**Tumor protein D52 (Tpd52) in Mus musculus (entries 1 to 224 of 448)**

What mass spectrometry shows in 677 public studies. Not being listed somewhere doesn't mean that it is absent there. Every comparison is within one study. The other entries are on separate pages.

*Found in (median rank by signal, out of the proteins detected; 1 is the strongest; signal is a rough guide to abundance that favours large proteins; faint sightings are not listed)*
  cultured microglia  #96 of 7000 (1 study)
  mini-oocytes  #98 of 6000 (1 study)
  full-grown oocytes  #88 of 3200 (2 studies, 81 to 95)
  renal proximal tubule cells  #100 of 2000 (1 study)
  Hoxb8-derived macrophages  #170 of 5100 (2 studies, 140 to 200)
  late 1-cell embryo  #280 of 5200 (2 studies, 120 to 440)
  submandibular gland  #240 of 3900 (1 study)
  sublingual gland  #250 of 3900 (1 study)
  macrophages  #300 of 5500 (2 studies, 200 to 390)
  late 2-cell embryo  #290 of 5200 (2 studies, 110 to 470)
  oocytes  #180 of 2000 (7 studies, 150 to 700)
  MII oocytes  #260 of 3800 (4 studies, 100 to 320)
  small cell lung cancer cells  #340 of 5700 (1 study)
  colonic mucus  #180 of 1500 (1 study)
  kidney abscess (Mus musculus with Staphylococcus aureus)  #220 of 2100 (1 study)
  pancreatic beta cells  #260 of 2700 (2 studies, 200 to 320)
  splenic red pulp macrophages  #420 of 6400 (1 study)
  pancreatic islets  #400 of 5500 (7 studies, 170 to 1200)
  oocytes and preimplantation embryos  #270 of 2600 (1 study)
  Hoxb8-derived neutrophils  #340 of 3900 (1 study)
  abscess interface (Mus musculus with Staphylococcus aureus)  #260 of 2200 (1 study)
  1-cell embryo  #260 of 2000 (2 studies, 120 to 390)
  prostate  #330 of 3100 (2 studies, 230 to 430)
  pancreas  #420 of 4800 (4 studies, 97 to 770)
  large intestine  #520 of 7300 (1 study)
  2-cell embryo  #260 of 1800 (2 studies, 180 to 340)
  gonadal white adipocytes  #540 of 7600 (1 study)
  proximal colon  #490 of 5900 (1 study)
  8-cell embryo  #280 of 1900 (4 studies, 130 to 600)
  pancreatic cancer cells  #540 of 7100 (1 study)
  peritoneal macrophages  #540 of 6800 (1 study)
  4-cell embryo  #270 of 1700 (4 studies, 120 to 550)
  intestine  #580 of 7600 (3 studies, 170 to 600)
  intestinal epithelial cells  #570 of 7300 (1 study)
  morula  #340 of 2400 (4 studies, 130 to 620)
  Renca cells  #220 of 920 (1 study)
  MutuDC cells  #590 of 6400 (1 study)
  IMG microglial cells  #650 of 7700 (2 studies, 440 to 860)
  distal colon  #580 of 6000 (1 study)
  colon epithelial cells  #520 of 4700 (5 studies, 310 to 740)
  bone marrow-derived macrophages  #460 of 3600 (13 studies, middle half 370 to 510)
  microglia  #610 of 6100 (8 studies, middle half 290 to 900)
  pluripotent stem cells  #660 of 7000 (1 study)
  bone marrow monocytes  #510 of 4100 (1 study)
  small intestine  #630 of 6000 (2 studies, 590 to 670)
  iKras PDAC cells  #580 of 5100 (1 study)
  dentate gyrus  #580 of 4700 (1 study)
  pancreatic cancer organoids  #600 of 5100 (1 study)
  brain endothelial cells  #510 of 3700 (6 studies, 220 to 1100)
  liver-recruited macrophages  #580 of 4600 (1 study)
  blastocyst  #550 of 4200 (5 studies, 210 to 660)
  monocytic MDSCs  #370 of 1900 (1 study)
  lacrimal gland  #330 of 1500 (1 study)
  MIN6 cells  #660 of 5600 (2 studies, 600 to 710)
  jejunum  #590 of 4500 (4 studies, 330 to 840)
  Paneth cells  #600 of 4600 (1 study)
  metaphase II oocytes  #360 of 1600 (1 study)
  Paneth cells (Mus musculus with Salmonella enterica)  #610 of 4600 (1 study)
  cecum  #600 of 4200 (1 study)
  femur  #740 of 6200 (1 study)
  lung fibroblasts  #790 of 7100 (1 study)
  colon  #540 of 3300 (12 studies, middle half 400 to 770)
  tear fluid  #350 of 1300 (2 studies, 290 to 410)
  intestinal organoids  #660 of 4600 (3 studies, 430 to 740)
  mammary tumor cells  #520 of 2800 (2 studies, 500 to 540)
  colon epithelium (Mus musculus with Citrobacter rodentium)  #790 of 6300 (1 study)
  spinal cord macrophages  #920 of 8400 (1 study)
  dorsal root ganglion macrophages  #450 of 1900 (1 study)
  peritoneal exudate cells  #720 of 4700 (1 study)
  neuroblastoma tumor  #960 of 8200 (2 studies, 720 to 1200)
  bone marrow-derived macrophages (Mus musculus with Mycobacterium avium)  #500 of 2100 (1 study)
  intestinal crypt (Paneth cell-enriched)  #350 of 1000 (1 study)
  forearm bone  #880 of 6400 (1 study)
  pelvis  #860 of 6100 (1 study)
  pancreatic epithelial cells  #810 of 5400 (1 study)
  immortalized bone marrow-derived macrophages  #750 of 4400 (5 studies, 170 to 3400)
  stomach  #1000 of 7700 (3 studies, 790 to 1100)
  seminal vesicle  #280 of 560 (1 study)
  cornea  #350 of 880 (1 study)
  marginal zone B cells  #850 of 4900 (1 study)
  RAW264.7 cells (Mus musculus with Streptococcus suis)  #650 of 2800 (1 study)
  splenic marginal zone B cells  #860 of 4900 (1 study)
  lung adenocarcinoma cells  #910 of 5500 (1 study)
  hepatoma cells  #1200 of 8600 (1 study)
  kidney cortex  #530 of 1700 (2 studies, 310 to 740)
  immortalized macrophages  #750 of 3400 (2 studies, 250 to 1200)
  Hepa 1-6 cells  #1000 of 6100 (2 studies, 460 to 1600)
  B cells  #1000 of 6000 (3 studies, 780 to 4100)
  intestinal crypts  #820 of 3800 (2 studies, 680 to 960)
  small intestine epithelium  #880 of 4200 (2 studies, 730 to 1000)
  germinal vesicle oocytes  #840 of 3800 (2 studies, 390 to 1300)
  synovial fluid  #600 of 2000 (1 study)
  hematopoietic progenitor cells  #1100 of 6600 (1 study)
  LM3 cells  #1000 of 5800 (1 study)
  spleen  #1100 of 6300 (12 studies, middle half 920 to 2000)
  cornea (Mus musculus with Homo sapiens)  #400 of 830 (1 study)
  nucleus accumbens  #810 of 3400 (2 studies, 710 to 910)
  RAW264.7 cells  #990 of 4900 (5 studies, 230 to 2400)
  preosteoclasts  #1100 of 5600 (1 study)
  gastruloids  #1000 of 5000 (1 study)
  frontal cortex  #940 of 4200 (3 studies, 730 to 1300)
  BV-2 cells  #1100 of 6000 (5 studies, 680 to 2200)
  embryo  #1100 of 5400 (2 studies, 180 to 2000)
  glomeruli  #1500 of 9700 (1 study)
  saliva  #790 of 2700 (1 study)
  E0771 cells  #1200 of 6000 (1 study)
  olfactory bulb  #930 of 3600 (3 studies, 750 to 2100)
  ileum (Mus musculus with Schistosoma mansoni)  #510 of 1100 (1 study)
  spleen B cells  #1200 of 5900 (2 studies, 1100 to 1300)
  kidney tubules  #1200 of 6100 (2 studies, 1200 to 1300)
  embryonic stem cells  #1100 of 5000 (25 studies, middle half 940 to 1500)
  neural retina  #1300 of 6200 (2 studies, 860 to 1600)
  striatum  #1100 of 4900 (10 studies, middle half 860 to 1500)
  AML cells  #1200 of 5600 (1 study)
  intestinal dendritic cells  #380 of 580 (1 study)
  EpH4 cells  #700 of 1800 (1 study)
  bone marrow neutrophils  #1000 of 3700 (2 studies, 750 to 1300)
  epididymal white adipose tissue  #1200 of 4800 (5 studies, 890 to 2400)
  lens  #920 of 3100 (2 studies, 910 to 930)
  cortex  #1100 of 4200 (3 studies, 620 to 1400)
  cochlea  #620 of 1300 (1 study)
  activated B cells  #1500 of 7800 (2 studies, 1000 to 2100)
  retina  #970 of 3100 (13 studies, middle half 850 to 1100)
  bone marrow-derived dendritic cells  #970 of 2900 (2 studies, 720 to 1200)
  mIMCD-3 cells  #1300 of 5100 (2 studies, 1100 to 1500)
  ileum  #730 of 1600 (3 studies, 490 to 820)
  sciatic nerve  #1400 of 5500 (6 studies, 920 to 2200)
  primary hepatocytes  #1300 of 4900 (2 studies, 620 to 2000)
  gastric epithelial cells  #1200 of 4400 (1 study)
  granulosa cells  #1100 of 3200 (1 study)
  forebrain  #1300 of 4700 (2 studies, 960 to 1600)
  colon enterocytes  #720 of 1500 (1 study)
  hippocampal neurons  #1600 of 7300 (2 studies, 1300 to 1900)
  cortical GFP-negative cells  #1200 of 3900 (2 studies, 1000 to 1400)
  hypothalamus  #1300 of 5000 (8 studies, middle half 1300 to 1400)
  intestinal villus  #610 of 1000 (1 study)
  corpus callosum  #1400 of 5100 (2 studies, 900 to 1900)
  kidney medullary cells  #1300 of 4200 (1 study)
  cardiac endothelial cells  #900 of 2100 (1 study)
  kidney  #1400 of 5100 (25 studies, middle half 960 to 1600)
  skin  #1000 of 2700 (3 studies, 770 to 1600)
  GT1-7 cells  #1200 of 3700 (1 study)
  Ba/F3 cells  #1400 of 4900 (3 studies, 1400 to 2600)
  reprogrammed hepatocytes  #1200 of 3800 (1 study)
  trachea  #720 of 1300 (1 study)
  lung tumor  #1400 of 5000 (2 studies, 1100 to 1700)
  KPK cells  #1200 of 3700 (1 study)
  blood progenitor cells  #1900 of 8300 (1 study)
  lineage-negative bone marrow cells  #1300 of 4000 (1 study)
  dorsal root ganglion  #1800 of 7900 (3 studies, 1400 to 1900)
  inhibitory forebrain neurons  #1300 of 3800 (1 study)
  spinal cord  #1200 of 3300 (5 studies, 670 to 2100)
  AML12 cells  #1300 of 4100 (3 studies, 830 to 1400)
  bone marrow inflammatory monocytes  #1700 of 6700 (1 study)
  cerebral cortex  #1500 of 5000 (13 studies, middle half 1300 to 1600)
  cerebellum  #1600 of 6000 (7 studies, 1200 to 3400)
  peripheral nerve  #1200 of 2900 (1 study)
  sperm  #1400 of 4200 (3 studies, 1300 to 1700)
  lens fiber cells  #1000 of 2300 (1 study)
  back skin  #1300 of 3600 (1 study)
  alveolar macrophages  #1400 of 4000 (1 study)
  B16 cells  #1600 of 5600 (1 study)
  lung  #1700 of 5700 (18 studies, middle half 1300 to 2100)
  pre-B cells  #1200 of 3000 (2 studies, 520 to 2000)
  osteoclasts  #1300 of 3400 (1 study)
  activated T cells  #1100 of 2300 (1 study)
  BMA3.1A7 cells  #1700 of 5500 (1 study)
  embryonic fibroblasts  #1800 of 6400 (19 studies, middle half 1500 to 2200)
  calvaria  #1600 of 4600 (1 study)
  medial prefrontal cortex  #1200 of 2400 (1 study)
  brain  #1600 of 4700 (44 studies, middle half 1400 to 2000)
  paw skin  #2000 of 6900 (2 studies, 1700 to 2200)
  hippocampus  #1600 of 4500 (37 studies, middle half 1300 to 1700)
  ovary  #2000 of 6900 (2 studies, 1200 to 2800)
  colon absorptive progenitor cells  #970 of 1600 (1 study)
  LLC cells  #1800 of 5500 (1 study)
  subcutaneous white adipose tissue  #1900 of 6100 (3 studies, 1300 to 2000)
  prefrontal cortex  #1800 of 5600 (4 studies, 870 to 1900)
  ear dermis  #1100 of 2000 (1 study)
  CGR8 cells  #1900 of 6000 (1 study)
  forepaw  #1400 of 3500 (1 study)
  bone marrow  #1600 of 4400 (4 studies, 930 to 2800)
  astrocytes  #2000 of 6800 (2 studies, 1400 to 2700)
  circle of Willis  #1600 of 4000 (1 study)
  ventral tegmental area  #1400 of 3200 (1 study)
  muscle  #1500 of 3500 (2 studies, 1200 to 1800)
  glomerulus  #1600 of 4200 (5 studies, 1500 to 2800)
  spermatogonia  #2000 of 5900 (2 studies, 1900 to 2000)
  caudate putamen  #980 of 1500 (1 study)
  hematopoietic stem cells  #1800 of 5100 (2 studies, 710 to 2900)
  Hoxb8 progenitor cells  #1800 of 4800 (1 study)
  pericytes  #1800 of 5000 (1 study)
  urine  #1200 of 2000 (1 study)
  mixed forebrain culture  #1500 of 3300 (1 study)
  motor cortex  #1200 of 2100 (1 study)
  lung neutrophils  #1700 of 4000 (2 studies, 440 to 2900)
  bEnd.3 cells  #1900 of 5300 (2 studies, 1900 to 2000)
  cardiac outflow tract  #2100 of 6200 (1 study)
  back skin dermis  #1200 of 1900 (1 study)
  RIL-175 cells  #1200 of 1900 (1 study)
  alveolar type 2 cells  #1600 of 3700 (1 study)
  spleen T cells  #1600 of 3300 (1 study)
  MPC3 cells  #1400 of 2500 (1 study)
  liver sinusoidal endothelial cells  #2200 of 6500 (1 study)
  skin fibroblasts  #2000 of 5400 (1 study)
  colon crypt stem cells  #1100 of 1600 (1 study)
  spinal cord stem cell cultures  #2400 of 7700 (1 study)
  hepatocytes  #2200 of 6600 (3 studies, 390 to 3500)
  CD4+ T cells  #2300 of 7100 (7 studies, 1000 to 3200)
  Y1 cells  #1600 of 3400 (1 study)
  cortical neurons  #2100 of 5500 (7 studies, 1300 to 3700)
  cytotoxic T cells  #2300 of 6700 (4 studies, 1500 to 3100)
  rectus femoris muscle  #1500 of 2700 (1 study)
  Neuro-2a cells  #2400 of 6900 (3 studies, 2200 to 3100)
  aorta  #1900 of 4400 (3 studies, 1500 to 2800)
  heart  #1900 of 4500 (20 studies, middle half 1400 to 2500)
  tendon  #1400 of 2300 (1 study)
  Purkinje cells  #1500 of 2600 (1 study)
  pancreatic ductal adenocarcinoma xenograft (Homo sapiens with Mus musculus)  #1500 of 2800 (1 study)
  Th17 cells  #2000 of 4600 (2 studies, 1100 to 2900)
  CLU177 cells  #1900 of 4100 (1 study)
  Th2 cells  #2500 of 7200 (2 studies, 1100 to 3800)
  B16-F10 cells  #2500 of 7400 (1 study)
  cultured hippocampal neurons  #2000 of 4400 (1 study)